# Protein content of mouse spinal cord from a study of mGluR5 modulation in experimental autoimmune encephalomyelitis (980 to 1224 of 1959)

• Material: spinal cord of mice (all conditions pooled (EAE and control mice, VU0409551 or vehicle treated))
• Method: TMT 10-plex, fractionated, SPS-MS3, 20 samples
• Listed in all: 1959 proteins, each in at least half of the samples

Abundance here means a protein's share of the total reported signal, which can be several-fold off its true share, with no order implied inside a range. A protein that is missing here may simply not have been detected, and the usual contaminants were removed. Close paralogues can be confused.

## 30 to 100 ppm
Gene name,Accession,Name
Abhd10,Q6PE15,"Palmitoyl-protein thioesterase ABHD10, mitochondrial"
Abhd16a,Q9Z1Q2,Phosphatidylserine lipase ABHD16A
Abi2,P62484,Abl interactor 2
Ablim2,Q8BL65,Actin-binding LIM protein 2
Acadm,P45952,"Medium-chain specific acyl-CoA dehydrogenase, mitochondrial"
Acan,Q61282,Aggrecan core protein
Acp1,Q9D358,Low molecular weight phosphotyrosine protein phosphatase
Acsf2,Q8VCW8,"Medium-chain acyl-CoA ligase ACSF2, mitochondrial"
Acy1,Q99JW2,Aminoacylase-1
Adk,P55264,Adenosine kinase
Aifm1,Q9Z0X1,"Apoptosis-inducing factor 1, mitochondrial"
Akap12,Q9WTQ5,A-kinase anchor protein 12
Alad,P10518,Delta-aminolevulinic acid dehydratase
Alcam,Q61490,CD166 antigen
Ampd2,Q9DBT5,AMP deaminase 2
Ank3,G5E8K5,Ankyrin-3
Ap3m1,Q9JKC8,AP-3 complex subunit mu-1
Ap3m2,Q8R2R9,AP-3 complex subunit mu-2
Apoo,Q9DCZ4,MICOS complex subunit Mic26
Arpc5,Q9CPW4,Actin-related protein 2/3 complex subunit 5
Atad3a,Q925I1,ATPase family AAA domain-containing protein 3A
Atg3,Q9CPX6,Ubiquitin-like-conjugating enzyme ATG3
Atl1,Q8BH66,Atlastin-1
Atp5if1,O35143,"ATPase inhibitor, mitochondrial"
Atp5me,Q06185,"ATP synthase F(0) complex subunit e, mitochondrial"
Bag3,Q9JLV1,BAG family molecular chaperone regulator 3
Bcat1,P24288,"Branched-chain-amino-acid aminotransferase, cytosolic"
Brsk2,Q69Z98,Serine/threonine-protein kinase BRSK2
Bsn,O88737,Protein bassoon
Bzw1,Q9CQC6,eIF5-mimic protein 2
Capn5,O08688,Calpain-5
Capza1,P47753,F-actin-capping protein subunit alpha-1
Carhsp1,Q9CR86,Calcium-regulated heat stable protein 1
Cask,O70589,Peripheral plasma membrane protein CASK
Cat,P24270,Catalase
Cds2,Q99L43,Phosphatidate cytidylyltransferase 2
Cdv3,Q4VAA2,Protein CDV3
Chchd6,Q91VN4,MICOS complex subunit Mic25
Clip2,Q9Z0H8,CAP-Gly domain-containing linker protein 2
Clybl,Q8R4N0,"Citramalyl-CoA lyase, mitochondrial"
Cmpk2,Q3U5Q7,"UMP-CMP kinase 2, mitochondrial"
Copa,Q8CIE6,Coatomer subunit alpha
Cops5,O35864,COP9 signalosome complex subunit 5
Cops6,O88545,COP9 signalosome complex subunit 6
Cops8,Q8VBV7,COP9 signalosome complex subunit 8
Cpe,Q00493,Carboxypeptidase E
Cpm,Q80V42,Carboxypeptidase M
Cpt2,P52825,"Carnitine O-palmitoyltransferase 2, mitochondrial"
Crip2,Q9DCT8,Cysteine-rich protein 2
Crk,Q64010,Adapter molecule crk
Cryz,P47199,Quinone oxidoreductase
Cttn,Q60598,Src substrate cortactin
Daam2,Q80U19,Disheveled-associated activator of morphogenesis 2
Dbn1,Q9QXS6,Drebrin
Dbnl,Q62418,Drebrin-like protein
Dbt,P53395,"Lipoamide acyltransferase component of branched-chain alpha-keto acid dehydrogenase complex, mitochondrial"
Dctn3,Q9Z0Y1,Dynactin subunit 3
Ddost,O54734,Dolichyl-diphosphooligosaccharide--protein glycosyltransferase 48 kDa subunit
Ddx17,Q501J6,Probable ATP-dependent RNA helicase DDX17
Diras1,Q91Z61,GTP-binding protein Di-Ras1
Dnaja2,Q9QYJ0,DnaJ homolog subfamily A member 2
Dnajc11,Q5U458,DnaJ homolog subfamily C member 11
Dnajc5,P60904,DnaJ homolog subfamily C member 5
Dnajc8,Q6NZB0,DnaJ homolog subfamily C member 8
Dnm2,P39054,Dynamin-2
Dnpep,Q9Z2W0,Aspartyl aminopeptidase
Dpp3,Q99KK7,Dipeptidyl peptidase 3
Dusp15,Q8R4V2,Dual specificity protein phosphatase 15
Ech1,O35459,"Delta(3,5)-Delta(2,4)-dienoyl-CoA isomerase, mitochondrial"
Ecpas,Q6PDI5,Proteasome adapter and scaffold protein ECM29
Eea1,Q8BL66,Early endosome antigen 1
Ehd1,Q9WVK4,EH domain-containing protein 1
Eif2s1,Q6ZWX6,Eukaryotic translation initiation factor 2 subunit 1
Eif2s3x/Eif2s3y,Q9Z0N1,"Eukaryotic translation initiation factor 2 subunit 3, X-linked"
Eif3c,Q8R1B4,Eukaryotic translation initiation factor 3 subunit C
Eif3d,O70194,Eukaryotic translation initiation factor 3 subunit D
Eif3i,Q9QZD9,Eukaryotic translation initiation factor 3 subunit I
Eif4g2,Q62448,Eukaryotic translation initiation factor 4 gamma 2
Eif4h,Q9WUK2,Eukaryotic translation initiation factor 4H
Eif5,P59325,Eukaryotic translation initiation factor 5
Elavl1,P70372,ELAV-like protein 1
Eloc,P83940,Elongin-C
Eno3,P21550,Beta-enolase
Eprs1,Q8CGC7,Bifunctional glutamate/proline--tRNA ligase
Eps15l1,Q60902,Epidermal growth factor receptor substrate 15-like 1
Ethe1,Q9DCM0,"Persulfide dioxygenase ETHE1, mitochondrial"
Exoc1,Q8R3S6,Exocyst complex component 1
Fabp7,P51880,"Fatty acid-binding protein, brain"
Fam162a,Q9D6U8,Protein FAM162A
Fermt2,Q8CIB5,Fermitin family homolog 2
Fhl1,P97447,Four and a half LIM domains protein 1
Flnc,Q8VHX6,Filamin-C
Fus,P56959,RNA-binding protein FUS
Gabarapl2,P60521,Gamma-aminobutyric acid receptor-associated protein-like 2
Gad1,P48318,Glutamate decarboxylase 1
Gad2,P48320,Glutamate decarboxylase 2
Gap43,P06837,Neuromodulin
Gart,Q64737,Trifunctional purine biosynthetic protein adenosine-3
Gbp2,Q9Z0E6,Guanylate-binding protein 2
Gdap1,O88741,Ganglioside-induced differentiation-associated protein 1
Gdap1l1,Q8VE33,Ganglioside-induced differentiation-associated protein 1-like 1
Gfm1,Q8K0D5,"Elongation factor G, mitochondrial"
Gmpr,Q9DCZ1,GMP reductase 1
Gmps,Q3THK7,GMP synthase [glutamine-hydrolyzing]
Gna11,P21278,Guanine nucleotide-binding protein subunit alpha-11
Gpr37l1,Q99JG2,G-protein coupled receptor 37-like 1
Gpx4,O70325,Phospholipid hydroperoxide glutathione peroxidase GPX4
Grpel1,Q99LP6,"GrpE protein homolog 1, mitochondrial"
Gsk3b,Q9WV60,Glycogen synthase kinase-3 beta
Gstk1,Q9DCM2,Glutathione S-transferase kappa 1
Gsto1,O09131,Glutathione S-transferase omega-1
H2ax,P27661,Histone H2AX
Hadh,Q61425,"Hydroxyacyl-coenzyme A dehydrogenase, mitochondrial"
Hcn2,O88703,Potassium/sodium hyperpolarization-activated cyclic nucleotide-gated channel 2
Hmgcl,P38060,"Hydroxymethylglutaryl-CoA lyase, mitochondrial"
Hnrnpa1,P49312,Heterogeneous nuclear ribonucleoprotein A1
Hnrnpul2,Q00PI9,Heterogeneous nuclear ribonucleoprotein U-like protein 2
Hpx,Q91X72,Hemopexin
Ilf3,Q9Z1X4,Interleukin enhancer-binding factor 3
Impdh2,P24547,Inosine-5'-monophosphate dehydrogenase 2
Inpp1,P49442,Inositol polyphosphate 1-phosphatase
Irgq,Q8VIM9,Immunity-related GTPase family Q protein
Kars1,Q99MN1,Lysine--tRNA ligase
Kbtbd11,Q8BNW9,Kelch repeat and BTB domain-containing protein 11
Lancl1,O89112,Glutathione S-transferase LANCL1
Lap3,Q9CPY7,Cytosol aminopeptidase
Lrrc57,Q9D1G5,Leucine-rich repeat-containing protein 57
Lypla1,P97823,Acyl-protein thioesterase 1
Macf1,Q9QXZ0,"Microtubule-actin cross-linking factor 1, isoforms 1/2/3/4"
Mapk10/Mapk8,Q61831,Mitogen-activated protein kinase 10
Mbnl1/Mbnl2,Q9JKP5,Muscleblind-like protein 1
Me3,Q8BMF3,"NADP-dependent malic enzyme, mitochondrial"
Mecp2,Q9Z2D6,Methyl-CpG-binding protein 2
Mecr,Q9DCS3,"Enoyl-[acyl-carrier-protein] reductase, mitochondrial"
Metap2,O08663,Methionine aminopeptidase 2
Mpi,Q924M7,Mannose-6-phosphate isomerase
Mpp1,P70290,55 kDa erythrocyte membrane protein
Mtatp8,P03930,ATP synthase F(0) complex subunit 8
Mtcl3,Q6NZL0,Microtubule cross-linking factor 3
Mtpn,P62774,Myotrophin
Myo18a,Q9JMH9,Unconventional myosin-XVIIIa
Naca,P70670,"Nascent polypeptide-associated complex subunit alpha, muscle-specific form"
Nampt,Q99KQ4,Nicotinamide phosphoribosyltransferase
Nap1l4,Q78ZA7,Nucleosome assembly protein 1-like 4
Naxd,Q9CZ42,ATP-dependent (S)-NAD(P)H-hydrate dehydratase
Ncan,P55066,Neurocan core protein
Ndrg3,Q9QYF9,Protein NDRG3
Ndrg4,Q8BTG7,Protein NDRG4
Ndufa3,Q9CQ91,NADH dehydrogenase [ubiquinone] 1 alpha subcomplex subunit 3
Ndufb5,Q9CQH3,"NADH dehydrogenase [ubiquinone] 1 beta subcomplex subunit 5, mitochondrial"
Ndufb6,Q3UIU2,NADH dehydrogenase [ubiquinone] 1 beta subcomplex subunit 6
Ndufs5,Q99LY9,NADH dehydrogenase [ubiquinone] iron-sulfur protein 5
Nedd4,P46935,E3 ubiquitin-protein ligase NEDD4
Nmral1,Q8K2T1,NmrA-like family domain-containing protein 1
Nmt1/Nmt2,O70310,Glycylpeptide N-tetradecanoyltransferase 1
Nono,Q99K48,Non-POU domain-containing octamer-binding protein
Nova1/Nova2,Q9JKN6,RNA-binding protein Nova-1
Nsfl1c,Q9CZ44,NSFL1 cofactor p47
Nt5c,Q9JM14,"5'(3')-deoxyribonucleotidase, cytosolic type"
Nucks1,Q80XU3,Nuclear ubiquitous casein and cyclin-dependent kinase substrate 1
Omg,Q63912,Oligodendrocyte-myelin glycoprotein
Oxr1,Q4KMM3,Oxidation resistance protein 1
Pacs1,Q8K212,Phosphofurin acidic cluster sorting protein 1
Pcca,Q91ZA3,"Propionyl-CoA carboxylase alpha chain, mitochondrial"
Pcyt2,Q922E4,Ethanolamine-phosphate cytidylyltransferase
Pdap1,Q3UHX2,28 kDa heat- and acid-stable phosphoprotein
Pepd,Q11136,Xaa-Pro dipeptidase
Pex5l,Q8C437,PEX5-related protein
Pgrmc2,Q80UU9,Membrane-associated progesterone receptor component 2
Pi4ka,E9Q3L2,Phosphatidylinositol 4-kinase alpha
Pik3ca,P42337,"Phosphatidylinositol 4,5-bisphosphate 3-kinase catalytic subunit alpha isoform"
Pitpnm1,O35954,Membrane-associated phosphatidylinositol transfer protein 1
Plin3,Q9DBG5,Perilipin-3
Praf2,Q9JIG8,PRA1 family protein 2
Prkar2a,P12367,cAMP-dependent protein kinase type II-alpha regulatory subunit
Prxl2b,Q9DB60,Prostamide/prostaglandin F synthase
Psap,Q61207,Prosaposin
Psip1,Q99JF8,PC4 and SFRS1-interacting protein
Psma4,Q9R1P0,Proteasome subunit alpha type-4
Psma6,Q9QUM9,Proteasome subunit alpha type-6
Psmd1,Q3TXS7,26S proteasome non-ATPase regulatory subunit 1
Psmd13,Q9WVJ2,26S proteasome non-ATPase regulatory subunit 13
Psmd6,Q99JI4,26S proteasome non-ATPase regulatory subunit 6
Ptpn11,P35235,Tyrosine-protein phosphatase non-receptor type 11
Ptpra,P18052,Receptor-type tyrosine-protein phosphatase alpha
Ptrh2,Q8R2Y8,"Peptidyl-tRNA hydrolase 2, mitochondrial"
Q91V76,Q91V76,Ester hydrolase C11orf54 homolog
Rab8a,P55258,Ras-related protein Rab-8A
Ranbp1,P34022,Ran-specific GTPase-activating protein
Rcn2,Q8BP92,Reticulocalbin-2
Rnpep,Q8VCT3,Aminopeptidase B
Rpl22,P67984,Large ribosomal subunit protein eL22
Rpl27,P61358,Large ribosomal subunit protein eL27
Rpl7,P14148,Large ribosomal subunit protein uL30
Rpl8,P62918,Large ribosomal subunit protein uL2
Rps10,P63325,Small ribosomal subunit protein eS10
Rps26,P62855,Small ribosomal subunit protein eS26
Rps5,P97461,Small ribosomal subunit protein uS7
Rps6,P62754,Small ribosomal subunit protein eS6
Rrbp1,Q99PL5,Ribosome-binding protein 1
Rsu1,Q01730,Ras suppressor protein 1
RtcA,Q9D7H3,RNA 3'-terminal phosphate cyclase
S100a13,P97352,Protein S100-A13
Scamp1,Q8K021,Secretory carrier-associated membrane protein 1
Scfd1,Q8BRF7,Sec1 family domain-containing protein 1
Sec22b,O08547,Vesicle-trafficking protein SEC22b
Septin9,Q80UG5,Septin-9
Sh3bgrl,Q9JJU8,Adapter Sh3bgrl
Slc1a3,P56564,Excitatory amino acid transporter 1
Slc8a1,P70414,Sodium/calcium exchanger 1
Smpd1,Q04519,Sphingomyelin phosphodiesterase
Snd1,Q78PY7,Staphylococcal nuclease domain-containing protein 1
Snrpa/Snrpb2,Q62189,U1 small nuclear ribonucleoprotein A
Snrpb/Snrpn,P27048,Small nuclear ribonucleoprotein-associated protein B
Snx1,Q9WV80,Sorting nexin-1
Sorbs1,Q62417,Sorbin and SH3 domain-containing protein 1
Sord,Q64442,Sorbitol dehydrogenase
Src/Yes1/Lyn/…,P05480,Proto-oncogene tyrosine-protein kinase Src
Srsf3,P84104,Serine/arginine-rich splicing factor 3
Stk39,Q9Z1W9,STE20/SPS1-related proline-alanine-rich protein kinase
Strap,Q9Z1Z2,Serine-threonine kinase receptor-associated protein
Suclg2,Q9Z2I8,"Succinate--CoA ligase [GDP-forming] subunit beta, mitochondrial"
Sv2c,Q69ZS6,Synaptic vesicle glycoprotein 2C
Svip,Q3UZP4,Small VCP/p97-interacting protein
Syngr1,O55100,Synaptogyrin-1
Tecr,Q9CY27,Very-long-chain enoyl-CoA reductase
Tgm2,P21981,Protein-glutamine gamma-glutamyltransferase 2
Them4,Q3UUI3,Acyl-coenzyme A thioesterase THEM4
Them6,Q80ZW2,Protein THEM6
Timm44,O35857,Mitochondrial import inner membrane translocase subunit TIM44
Tln2,Q71LX4,Talin-2
Tmem65,Q4VAE3,Transmembrane protein 65
Txndc12,Q9CQU0,Thioredoxin domain-containing protein 12
Txnl1,Q8CDN6,Thioredoxin-like protein 1
Uap1l1,Q3TW96,UDP-N-acetylhexosamine pyrophosphorylase-like protein 1
Uba3,Q8C878,NEDD8-activating enzyme E1 catalytic subunit
Ube2o,Q6ZPJ3,(E3-independent) E2 ubiquitin-conjugating enzyme UBE2O
Ufm1,P61961,Ubiquitin-fold modifier 1
Uso1,Q9Z1Z0,General vesicular transport factor p115
Usp14,Q9JMA1,Ubiquitin carboxyl-terminal hydrolase 14
Vapa,Q9WV55,Vesicle-associated membrane protein-associated protein A
Vbp1,P61759,Prefoldin subunit 3
Vps4a,Q8VEJ9,Vacuolar protein sorting-associated protein 4A
Vwa8,Q8CC88,von Willebrand factor A domain-containing protein 8
Ywhaq,P68254,14-3-3 protein theta